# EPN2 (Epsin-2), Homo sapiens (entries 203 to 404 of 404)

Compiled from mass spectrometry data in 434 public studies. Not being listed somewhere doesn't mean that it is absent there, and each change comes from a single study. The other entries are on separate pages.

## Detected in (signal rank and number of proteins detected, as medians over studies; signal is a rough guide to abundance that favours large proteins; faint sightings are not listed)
* RKO cells  rank 4100 of 7100 (2 studies, 3500 to 4800)
* BJ-5ta cells  rank 3900 of 6400 (1 study)
* HEK293T cells  rank 4200 of 7400 (14 studies, middle half 3300 to 4400)
* cervical squamous cell carcinoma cells  rank 3900 of 6300 (1 study)
* iPSC-derived astrocytes  rank 3900 of 6100 (2 studies, 2800 to 4900)
* PC-3 cells  rank 4300 of 7500 (5 studies, 3000 to 4800)
* bone marrow mesenchymal stromal cells  rank 3800 of 5800 (1 study)
* SW620 cells  rank 4200 of 7200 (2 studies, 3700 to 4700)
* HAP1 cells  rank 4200 of 7200 (5 studies, 3900 to 5200)
* HT-29 cells  rank 4800 of 9400 (2 studies, 4000 to 5600)
* iPSC-derived cardiac cells  rank 4100 of 6800 (1 study)
* organotypic epidermis  rank 4100 of 6700 (1 study)
* OECM-1 cells  rank 4100 of 6700 (1 study)
* telencephalic organoids  rank 3900 of 5900 (1 study)
* SW480 cells  rank 4600 of 8200 (4 studies, 1700 to 5100)
* mesenchymal stem cells  rank 4300 of 7200 (2 studies, 4200 to 4400)
* fibroblasts (Homo sapiens with Human betaherpesvirus 5)  rank 4200 of 6900 (1 study)
* NCI-H660 cells  rank 4900 of 9500 (1 study)
* cardiac organoids  rank 4100 of 6600 (1 study)
* HaCaT cells  rank 4700 of 8400 (3 studies, 3200 to 5300)
* LX-2 cells  rank 4400 of 7300 (2 studies, 3900 to 5000)
* SNU-C5 cells  rank 4600 of 8000 (1 study)
* SNU-C5 cells (Homo sapiens with Escherichia coli)  rank 4900 of 9100 (1 study)
* SK-N-BE(2) cells  rank 4200 of 6600 (2 studies, 3700 to 4700)
* HepG2 cells  rank 4700 of 8200 (7 studies, 3000 to 5800)
* giant cell tumor of bone cells  rank 4400 of 7000 (1 study)
* embryonic stem cells  rank 4800 of 8100 (4 studies, 3200 to 5900)
* kidney  rank 4200 of 6400 (1 study)
* Ramos cells  rank 4400 of 6800 (1 study)
* 22Rv1 cells  rank 4600 of 7300 (1 study)
* iPSC-derived neuronal cells  rank 4700 of 7600 (1 study)
* induced pluripotent stem cells  rank 4700 of 7800 (9 studies, middle half 3900 to 4900)
* fibroblasts (Homo sapiens with Murine respirovirus)  rank 4600 of 7300 (1 study)
* Ishikawa cells  rank 4400 of 6800 (1 study)
* hTERT RPE-1 cells  rank 4800 of 7800 (2 studies, 4600 to 4900)
* neural progenitor cells  rank 4600 of 7300 (3 studies, 3700 to 5300)
* medulloblastoma tumor  rank 4900 of 8300 (1 study)
* iPSC-derived astrocytes (Homo sapiens with JC polyomavirus)  rank 4700 of 7600 (1 study)
* EA.hy926 cells  rank 4900 of 7900 (2 studies, 4400 to 5300)
* KCNR cells  rank 5100 of 8700 (1 study)
* Calu-3 cells (Homo sapiens with Severe acute respiratory syndrome coronavirus 2)  rank 4700 of 7400 (2 studies, 4300 to 5200)
* A2780 cells  rank 4800 of 7600 (2 studies, 4500 to 5100)
* metastatic pancreatic ductal adenocarcinoma tumor  rank 4600 of 7000 (1 study)
* EBC-1 cells  rank 4700 of 7100 (1 study)
* HEK293 cells  rank 5000 of 8200 (13 studies, middle half 4500 to 5200)
* SUM159PT cells  rank 4700 of 7200 (1 study)
* liver sinusoidal endothelial cells  rank 4600 of 6800 (1 study)
* MM.1S cells  rank 5100 of 8300 (1 study)
* medulloblastoma  rank 4900 of 7700 (2 studies)
* KM12SM cells  rank 4600 of 6700 (1 study)
* LS180 cells  rank 5900 of 11000 (1 study)
* cultured breast cell line  rank 4700 of 6900 (1 study)
* MCF7 and T47D cells  rank 4900 of 7400 (1 study)
* LPS141 cells  rank 5200 of 8200 (1 study)
* IMR-90 cells  rank 5000 of 7500 (1 study)
* WM239A cells  rank 4900 of 7200 (1 study)
* OPM-2 cells  rank 5200 of 8100 (1 study)
* embryoid bodies  rank 5000 of 7200 (1 study)
* Huh7 cells  rank 5100 of 7600 (5 studies, 4100 to 7400)
* MD55A3 cells  rank 5100 of 7700 (1 study)
* head and neck squamous cell carcinoma tumor  rank 5600 of 9200 (1 study)
* Jurkat cells  rank 5100 of 7500 (1 study)
* MDA-MB-468 cells  rank 6100 of 11000 (1 study)
* GAMG cells  rank 5000 of 7400 (1 study)
* melanoma cells  rank 5100 of 7400 (1 study)
* iPSC-derived macrophages  rank 5700 of 9100 (1 study)
* ovarian tumor  rank 5400 of 8100 (2 studies, 4800 to 6000)
* Mast97 cells  rank 5600 of 8700 (1 study)
* HEK293 Flp-In cells  rank 5600 of 8400 (1 study)
* T-REx-293 cells  rank 5800 of 8900 (1 study)
* MAST109 cells  rank 5800 of 8700 (1 study)
* colorectal tumor  rank 6200 of 10000 (1 study)
* cultured cancer cells  rank 5700 of 8300 (1 study)
* lymphoma cell lines  rank 6000 of 9100 (1 study)
* HT-1080 cells  rank 6100 of 8900 (1 study)
* SK-MEL-28 cells  rank 6800 of 11000 (1 study)
* 1321N1 cells  rank 6900 of 11000 (1 study)

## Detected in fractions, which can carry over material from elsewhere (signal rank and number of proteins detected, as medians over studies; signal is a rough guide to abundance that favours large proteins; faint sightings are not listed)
* hippocampus, RIPA buffer extract  rank 600 of 4200 (1 study)
* A549 cells, early endosomes (Homo sapiens with Influenza A virus)  rank 2200 of 7400 (1 study)

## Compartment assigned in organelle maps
* mitochondrion (UniProt gives cytoplasm and cytoplasmic vesicle)  NCI-H1568 cells, A549 cells

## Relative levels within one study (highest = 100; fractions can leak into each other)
* biliary tract cancer cell lines 100, pleura cancer cell lines 98, endometrium cancer cell lines 93, central nervous system cancer cell lines 85, down to haematopoietic and lymphoid cancer cell lines 20
* HCC1419 cells 100, BT-20 cells 65, HCC1143 cells 61, MCF7 cells 53, down to HCC38 cells 33
* COG-LL-355h cells 100, TANOUE cells 90, 380 cells 88, REH cells 74, down to COG-LL-394h cells 4
* SU.86.86 cells 100, KYSE-270 cells 89, TT cells 39, COR-L24 cells 36
* CAL-33 cells 100, HEK293T cells 66, SK-N-AS cells 51, Jurkat cells 17
* SNU-182 cells 100, HLE cells 36, HLF cells 35, PH5CH hepatocytes 12, down to PLC/PRF/5 cells 2
* NCI-H2030 cells 100, MCF7 cells 90, NCI-H1975 cells 87, SK-MEL-2 cells 74, down to SK-MEL-147 cells 17
* SNU-182 cells 100, HLE cells 36, HLF cells 35, PH5CM-LTb1 cells 14, down to PLC/PRF/5 cells 2
* fractions of HEK293T cells: SEC61b-positive ER membrane vesicles 100, microsomes 46, whole 24

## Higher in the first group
* human 143B osteosarcoma cells | ZDHHC9 knockdown vs control shRNA | 1.8-fold (n=3)
* human stem cell-derived lung alveolar type II epithelial cells | nsp15 H235A EndoU mutant vs wild-type SARS-CoV-2 (72 h) | 1.5-fold (n=3)
* extracellular vesicles isolated from human amniotic fluid | term vs second trimester gestation | 3.3-fold (n=6)
* surgically resected breast tissue from patients with triple-negative breast cancer | triple-negative breast tumor vs matched adjacent non-tumor tissue | 2.2-fold (n=9)
* human cerebral organoids derived from stem cells | day 120 vs day 0 of differentiation | 1.3-fold (n=4)
* 10-week cortical organoids differentiated from human induced pluripotent stem cells vs human induced pluripotent stem cells (UCLiOO017-A-1 line) | cortical organoids (IDMA medium) vs undifferentiated iPSCs | 2.2-fold (n=3)
* human neocortex-derived neuroepithelial stem cell cultures | 60 days of differentiation vs undifferentiated stem cells | 2.2-fold (n=3)
* FACS-sorted erythroid cells from in vitro differentiation of human CD34+ hematopoietic stem and progenitor cells | polychromatophilic stage vs late basophilic stage | 1.9-fold (n=4)
* human HEK293T cells | chronic heat stress 39 °C for 4 days vs 37 °C, wild type | 1.6-fold (n=3)
* human HEK293T cells | chronic heat stress 39 °C for 4 days vs 37 °C, Hsp90α knockout | 2.3-fold (n=3)
* human HEK293T cells | chronic heat stress 39 °C for 1 day vs 37 °C, Hsp90β knockout | 6.5-fold (n=3)
* human HEK293T cells | chronic heat stress 39 °C for 4 days vs 37 °C, Hsp90β knockout | 13-fold (n=3)
* human HEK293T cells | cPDS vs untreated | 2.1-fold (n=5)
* human hiPSC-derived Ngn2-induced neurons vs human hiPSCs | Ngn2-induced neurons (18 days) vs hiPSCs | 3.7-fold (n=2)
* H9 human embryonic stem cells differentiating into induced neurons by NGN2 induction | day 6 vs day 0 of neuronal differentiation | 1.3-fold (n=2)
* H9 human embryonic stem cells differentiating into induced neurons by NGN2 induction | day 12 vs day 0 of neuronal differentiation | 1.3-fold (n=2)
* human iPSC-derived NGN2-induced glial-free excitatory neurons (igNeurons) differentiated from iPSCs | 9 days of differentiation vs undifferentiated iPSCs | 1.5-fold (n=3)
* human iPSC-derived NGN2-induced glial-free excitatory neurons (igNeurons) differentiated from iPSCs | day 40 neurons vs undifferentiated iPSCs | 1.6-fold (n=3)
* human induced pluripotent stem cells differentiated into keratinocytes in culture | day 17 of differentiation vs day 0 | 2-fold (n=5)
* human KOLF2.1J iPSCs differentiated into neurons in culture | day 10 of neuronal differentiation vs undifferentiated iPSCs | 1.9-fold (n=5)
* human KOLF2.1J iPSCs differentiated into neurons in culture | day 14 of neuronal differentiation vs undifferentiated iPSCs | 1.9-fold (n=5)
* human KOLF2.1J iPSCs differentiated into neurons in culture | day 21 of neuronal differentiation vs undifferentiated iPSCs | 2.1-fold (n=5)
* human KOLF2.1J iPSCs differentiated into neurons in culture | day 28 of neuronal differentiation vs undifferentiated iPSCs | 1.7-fold (n=5)
* human NGN3-inducible iPSC-derived neurons (NGN3m line) differentiated in culture | day 5 vs day 0 of doxycycline-induced NGN3 differentiation | 2-fold (n=3)
* human Ff-I01 iPSCs differentiated into hepatocyte-like cells in 2D culture | day 4 of differentiation vs day 0 iPSCs | 1.6-fold (n=2)
* human K029A melanoma cells | chronic BRAF-inhibitor resistant vs parental, both DMSO-treated | 2.6-fold (n=3)
* fresh-frozen tumour tissue from patients with liver or bile duct cancers | hepatocellular carcinoma vs intrahepatic cholangiocarcinoma on normal liver | 8.9-fold (n=6)
* human LNCaP cells grown in charcoal-stripped serum medium | 10 nM R1881 vs ethanol vehicle | 1.6-fold (n=3)
* human LUHMES cells differentiated towards neurons in culture | day 15 of differentiation vs day 0, wild type | 3-fold (n=3)
* human MDA-MB-231 breast cancer cells | CD44 siRNA knockdown vs control | 1.4-fold (n=3)
* human MDA-MB-231 breast cancer cells | palbociclib (7 days) vs DMSO, in serum-containing medium | 1.5-fold (n=2)
* human MDA-MB-231 breast cancer cells | palbociclib (7 days) vs DMSO, serum-free medium for the last 24 h | 1.3-fold (n=3)
* patient-derived organoids from metastatic prostate cancer (line B110L) | olaparib plus abiraterone (24 h) vs untreated | 1.6-fold (n=2)
* human RD-ES Ewing sarcoma cells with doxycycline-inducible EWSR1-FLI1 shRNA | doxycycline-induced EWSR1-FLI1 knockdown vs untreated | 1.6-fold (n=3)
* human ReNcell neural stem cells differentiated into neurons | day 3 vs day 0 of neuronal induction, 2D culture | 1.6-fold (n=2)
* human ReNcell neural stem cells differentiated into neurons | day 8 vs day 0 of neuronal induction, 2D culture | 2.1-fold (n=2)
* human ReNcell neural stem cells differentiated into neurons | day 18 vs day 0 of neuronal induction, 2D culture | 3-fold (n=2)
* human SW1222 colorectal cancer cells | acidic pH 6.4 vs pH 7.4, both in hypoxia | 1.5-fold (n=3)

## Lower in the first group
* human 22Rv1 prostate cancer cells vs human RWPE-1 benign prostate epithelial cells | 22Rv1 prostate cancer cells vs benign RWPE-1 cells, both in MEM | 2-fold (n=3)
* human A375 melanoma cells | CR-1-31-B (10 nM, 36 h) vs DMSO | 1.7-fold (n=4)
* BRAF-inhibitor-resistant human A375R melanoma cells selected with PLX4032 vs human A375 melanoma cells | BRAF-inhibitor-resistant A375R vs parental A375, both DMSO-treated | 1.6-fold (n=4)
* adrenal gland tissue from children | adrenocortical tumour vs normal adrenal tissue | 1.5-fold (n=32)
* primary B cells isolated from human peripheral blood and cultured | EBV infection (4 days) vs uninfected | 1.5-fold (n=3)
* primary B cells isolated from human peripheral blood and cultured | EBV infection (7 days) vs uninfected | 1.6-fold (n=3)
* brain microvessels isolated from post-mortem human cortex | development group (neonates and infants) vs children and adults | 2.6-fold (n=10)
* normal human dermal fibroblasts cultured in vitro | conversion into adipocyte-like cells vs non-converted fibroblasts | 3.5-fold (n=6)
* esophageal biopsies from humans | Barrett's esophagus vs normal esophagus | 12-fold (n=5)
* laser-microdissected epithelial cells from human fallopian tube lesions and high-grade serous carcinoma | STIL vs FOXJ1-negative epithelium | 1.6-fold (n=8)
* human HCT116 colorectal cancer cells | BRG1 knockout after 8 months vs early time point | 1.5-fold (n=2)
* human FreeStyle 293-F (HEK293) suspension cells | AAV5 triple transfection (72 h) vs mock transfection | 2.1-fold (n=3)
* human HEK293T cells | MG132 vs DMSO in cysteine-free medium | 1.8-fold (n=4)
* human Hep3B hepatoma cells with endogenous PNPLA3 (HiBiT-tagged) | PNPLA3-I148M vs wild-type PNPLA3 | 1.3-fold (n=8)
* human induced pluripotent stem cells 201B7 vs human dermal fibroblasts HDF1388 in culture | iPSC 201B7 vs parental dermal fibroblasts | 1.9-fold (n=3)
* infrarenal abdominal aorta tissue from human adults | aneurysm tissue without thrombus vs control aorta | 2.8-fold (n=5)
* immortalized human KM155C25 skeletal muscle satellite cells | differentiation day 1 (24 h) vs proliferating myoblasts (day -1) | 1.4-fold (n=3)
* immortalized human KM155C25 skeletal muscle satellite cells | differentiation day 2 (48 h) vs proliferating myoblasts (day -1) | 1.6-fold (n=3)
* immortalized human KM155C25 skeletal muscle satellite cells | differentiation day 3 (72 h) vs proliferating myoblasts (day -1) | 1.7-fold (n=3)
* immortalized human KM155C25 skeletal muscle satellite cells | differentiation day 4 (96 h) vs proliferating myoblasts (day -1) | 1.6-fold (n=3)
* lung tissue of non-small cell lung cancer patients | lung tumor vs normal tumor-adjacent tissue | 1.9-fold (n=25)
* human MCF7 breast cancer cells | STARD7 shRNA knockdown vs control shRNA | 2.1-fold (n=3)
* human MCF7 breast cancer cells | long-term estrogen-deprived (LTED) vs parental, both serum-starved and unstimulated | 1.6-fold (n=3)
* human MCF7 breast cancer cells | tamoxifen-resistant (TAMR) vs parental, both serum-starved and unstimulated | 1.9-fold (n=3)
* human MCF7 breast cancer cells | tamoxifen-resistant (TAMR) cells with 4-hydroxytamoxifen vs parental cells in normal medium | 1.5-fold (n=3)
* human MCF7 breast cancer cells | long-term estrogen deprivation vs parental regular medium | 1.8-fold (n=3)
* human MDA-MB-231 breast cancer cells | actinomycin D (18 h) vs untreated | 1.5-fold (n=5)
* primary human myotubes differentiated in culture from skeletal muscle myoblasts in serum-free medium | IGF1 supplementation vs none, day 3 of differentiation | 3.9-fold (n=4)
* human RPE1 cells arrested in G1 with palbociclib | enlarged cells vs contact-inhibited cells, both in palbociclib for 6 days | 2.3-fold (n=3)
* full-thickness skin biopsies from leg wounds of healthy older adults | 2 days after wounding vs 1 day after wounding | 1.6-fold (n=14)
* full-thickness skin biopsies from leg wounds of healthy older adults | 7 days after wounding vs 1 day after wounding | 1.6-fold (n=14)
* chromatin fraction of human U2OS ARH3 knockout cells | olaparib vs DMSO, both ARH3 knockout with 90 min H2O2 | 1.5-fold (n=4)
* tissue-engineered human veins | reconditioning with whole blood vs decellularized | 3-fold (n=15)
* human WaGa Merkel cell carcinoma cells | TA shRNA knockdown vs no knockdown, both with doxycycline for 9 days | quantified only in control (n=3)

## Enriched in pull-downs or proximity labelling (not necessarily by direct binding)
* PhastID proximity-labeling streptavidin pull-downs from human A549 cells | wild-type KRAS PhastID pull-down vs no-bait control | 83-fold (n=3)
* PhastID proximity-labeling streptavidin pull-downs from human A549 cells | KRAS G12C PhastID pull-down vs no-bait control | 69-fold (n=3)
* PhastID proximity-labeling streptavidin pull-downs from human A549 cells | KRAS G12D PhastID pull-down vs no-bait control | 50-fold (n=3)
* PhastID proximity-labeling streptavidin pull-downs from human A549 cells | KRAS G12V PhastID pull-down vs no-bait control | 24-fold (n=3)
* BirA*-FLAG bait BioID streptavidin pull-downs from human Flp-In T-REx 293 cells | Kir2.1 Δ314-315 mutant BioID vs transmembrane control BioID | quantified only in Kir2.1 mutant (n=3)
* streptavidin pull-downs of biotinylated proteins from human HEK293 cells | TurboID-CFTR WT pull-down vs non-transfected cells | quantified only in TurboID-CFTR WT (n=4)
* anti-FLAG pull-downs from human HEK293T cells | RPL19-9xFLAG pull-down vs parental HEK293T pull-down | 2.9-fold (n=4)
* anti-FLAG pull-downs from human HEK293T cells | RPL28-9xFLAG pull-down vs parental HEK293T pull-down | 2.3-fold (n=4)
* streptavidin pull-downs from human HEK293 T-REx cells expressing BirA*-FLAG fusions, induced with tetracycline and treated with biotin | EPHA2-BirA*-FLAG BioID vs YFP-BirA*-FLAG control | 19-fold (n=3)
* streptavidin pull-downs of biotinylated proteins from human MRC-5/hTERT lung fibroblasts expressing TurboID fusions | IFNAR1-TurboID vs Lyn11-GFP-TurboID, no IFN-α2 | 3.8-fold (n=2)
* streptavidin pull-downs of biotinylated proteins from human MRC-5/hTERT lung fibroblasts expressing TurboID fusions | IFNAR1-TurboID vs Lyn11-GFP-TurboID, both with IFN-α2 for 20 min | 4.6-fold (n=3)
* streptavidin pull-downs of biotinylated proteins from human MRC-5/hTERT lung fibroblasts expressing TurboID fusions | IFNAR1-TurboID vs Lyn11-GFP-TurboID, both with IFN-α2 for 60 min | 4.2-fold (n=3)
* streptavidin pull-downs from a human pancreatic cell line (KP4, Suit-2 or h6c7) expressing BirA* constructs | BirA*-KRasG12V pull-down vs BirA* alone, cells on plastic dishes | quantified only in KRas plastic (n=3)

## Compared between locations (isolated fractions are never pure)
* Homo sapiens A549 cells | late vs early endosomes, infected without amphotericin B | 3.6-fold lower (n=3)
* cortical brain tissue of healthy adult humans | isolated cerebral vessels vs bulk cortical tissue | 3.7-fold lower (n=4)
* Homo sapiens | foreskin fibroblasts vs HS980 embryonic stem cells | 1.3-fold higher (n=3)
* Homo sapiens foreskin fibroblasts | nuclear vs cytoplasmic fraction, mock-infected | 3.1-fold higher (n=3)
* human HEK293T cells expressing cleavable epitope-tagged SEC61b | microsomes vs cell lysate | 1.7-fold higher (n=3)
* Homo sapiens | HepG2 cells vs PH5CH hepatocytes | 2.3-fold lower (n=3)
* Homo sapiens | HLE cells vs PH5CH hepatocytes | 2.8-fold higher (n=3)
* Homo sapiens | HUVECs vs iPSCs | 1.8-fold higher (n=3)
* sorted cells of the IDH1-mutant astrocytoma-derived line LGG275 after growth factor withdrawal | CD44-negative GLAST-negative oligodendrocyte-like cells vs CD44-positive GLAST-positive astrocyte-like cells | 1.6-fold higher (n=3)
* Homo sapiens trophectoderm stem cells | extracellular vesicles vs whole cell lysate | 2-fold higher (n=6)

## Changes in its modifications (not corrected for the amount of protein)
* K117 ubiquitylation (GlyGly on lysine) (O95208): left atrial appendage tissue of patients undergoing cardiac valve surgery | atrial fibrillation vs sinus rhythm | 1.8-fold higher (n=3)
* K135 ubiquitylation (GlyGly on lysine) (O95208): left atrial appendage tissue of patients undergoing cardiac valve surgery | atrial fibrillation vs sinus rhythm | 2.4-fold higher (n=3)
* K135 ubiquitination (GlyGly on lysine) (O95208): human TMD8 B-cell lymphoma cells expressing analog-sensitive CSK-T266G | 3-IB-PP1 (5 min) vs DMSO | 6.9-fold higher (n=3)
* K135 ubiquitination (GlyGly on lysine) (O95208): human TMD8 B-cell lymphoma cells expressing analog-sensitive CSK-T266G | 3-IB-PP1 (15 min) vs DMSO | 4.2-fold higher (n=3)
* S163 phosphorylation (O95208): human BL-2 Burkitt lymphoma cells | 30 min anti-IgM stimulation vs unstimulated, both with DMSO solvent | 1.3-fold higher (n=2)
* S173 phosphorylation (O95208): human foreskin fibroblast HFF-1 cells | monkeypox virus infection (24 h) vs mock | 2.3-fold lower (n=5)
* S173 phosphorylation (O95208): differentiated human SGBS adipocytes at day 12 | 2 µM rosiglitazone vs solvent control | 1.8-fold lower (n=4)
* S178 and/or S182 phosphorylation (O95208): human iPSC-derived alveolar epithelial type 2 cells carrying doxycycline-inducible KRAS G12D | doxycycline-induced KRAS G12D vs vehicle | 1.7-fold higher (n=4)
* S182 phosphorylation (O95208): human 59M ovarian cancer cells | carboplatin vs untreated, control siRNA | 13-fold lower (n=4)
* S327 phosphorylation (O95208): human BL-2 Burkitt lymphoma cells | 30 min anti-IgM stimulation vs unstimulated, both with DMSO solvent | 2.7-fold higher (n=2)
* S327 phosphorylation (O95208): human PANC-1 pancreatic carcinoma cells | vvDD-IL2 vaccinia virus infection vs mock | 1.4-fold higher (n=4)
* S420 phosphorylation (O95208): human PANC-1 pancreatic carcinoma cells | vvDD-IL2 vaccinia virus infection vs mock | 1.7-fold higher (n=4)
* S426 phosphorylation (O95208): human cardiac myocytes (HCM) in culture | 10% serum (10 min) vs untreated | 4-fold higher (n=4)
* S426 phosphorylation (O95208): human DLD-1 cells | 10% serum (10 min) vs untreated | 3.4-fold higher (n=4)
* S426 phosphorylation (O95208): human ML-1 cells | 10% serum (10 min) vs untreated | 1.6-fold higher (n=4)
* S5 phosphorylation (O95208): human retinal pigment epithelial cells | okadaic acid vs untreated | 1.3-fold higher (n=3)
* T210 phosphorylation (O95208): human ML-1 cells | 10% serum (10 min) vs untreated | 6.6-fold higher (n=4)
* T508 phosphorylation (O95208): human cardiac myocytes (HCM) in culture | 10% serum (10 min) vs untreated | 2.5-fold lower (n=4)